Escherichia coli narL Nitrate/nitrite response regulator protein NarL

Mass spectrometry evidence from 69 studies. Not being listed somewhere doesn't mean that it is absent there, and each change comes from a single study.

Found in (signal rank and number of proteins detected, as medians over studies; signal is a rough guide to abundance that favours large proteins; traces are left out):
cultured cells (Escherichia coli with Eggerthella lenta) — no. 430 of 1300 (1 study)
cultured cells (Escherichia coli with Escherichia phage hildybeyeler) — no. 580 of 2400 (1 study)
cultured cells (Escherichia coli with Piromyces finnis) — no. 480 of 1600 (1 study)
cultured cells — no. 540 of 1700 (59 studies, middle half 450 to 650)
adhered cells — no. 510 of 1000 (1 study)
cultured cells (Escherichia coli with Escherichia virus T7) — no. 980 of 2700 (1 study)
biofilm — no. 880 of 2100 (2 studies, 760 to 1000)
SNU-C5 cells (Homo sapiens with Escherichia coli) — no. 5800 of 9100 (1 study)

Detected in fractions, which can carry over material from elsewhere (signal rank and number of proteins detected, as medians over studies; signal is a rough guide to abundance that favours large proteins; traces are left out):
cultured cells, soluble fraction — no. 420 of 2100 (1 study)
cultured cells, insoluble fraction — no. 460 of 2200 (1 study)

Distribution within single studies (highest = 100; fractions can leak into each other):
fractions of cultured cells: Tris-soluble fraction 100

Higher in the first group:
fur deletion vs wild type, anaerobic growth, in uropathogenic Escherichia coli CFT073 cells grown in MOPS glucose minimal medium: 1.7x (n=3)
20S particles vs 30S particles, both in rneΔMTS strain, in 20S particles from sucrose gradients of Escherichia coli K-12 cells vs 30S ribosomal particles from sucrose gradients of Escherichia coli K-12 cells: 2.3x (n=3)
exponential phase vs lag phase, in Escherichia coli K-12 DH5α cells grown in M9LB medium: 1.4x (n=3)
exponential phase vs lag phase, in OOPS interphase (protein-RNA adducts) from UV-cross-linked Escherichia coli K-12 DH5α cells grown in M9LB medium: 1.4x (n=3)

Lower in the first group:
periplasmic hGH production (DsbA signal peptide) vs empty vector, in Escherichia coli W3110 Δrha cells carrying a rhamnose-inducible expression vector, grown in LB: 6.7x (n=3)
periplasmic hGH production (OmpA signal peptide) vs empty vector, in Escherichia coli W3110 Δrha cells carrying a rhamnose-inducible expression vector, grown in LB: 6.4x (n=3)
periplasmic hGH production (PhoA signal peptide) vs empty vector, in Escherichia coli W3110 Δrha cells carrying a rhamnose-inducible expression vector, grown in LB: 4.2x (n=3)
90 min outgrowth vs stationary phase (0 min), in Escherichia coli K-12 cells growing in LB: 2.2x (n=2)
hfq deletion vs wild type, in Escherichia coli K-12 MG1655 cells grown in Gutnick minimal medium and nitrogen-starved for 24 h: 1.6x (n=3)
5x rnpA49 amplification vs rnpA49 parent, both at 40 C, in Escherichia coli K-12 MG1655 cultures: 1.5x (n=2)

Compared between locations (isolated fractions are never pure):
outer membrane vesicles vs parent whole bacteria, in Escherichia coli cultured cells: 16x higher (n=3)